**TG 18:2_24:0**

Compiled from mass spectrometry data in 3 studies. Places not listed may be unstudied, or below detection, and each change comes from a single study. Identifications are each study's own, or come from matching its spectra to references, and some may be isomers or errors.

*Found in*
blood plasma (Homo sapiens) — 2 studies
liver (Mus musculus) — 1 study

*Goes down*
liver of adult male mice | chronic 10% CCl4 vs olive oil control | 3.6x (n=6)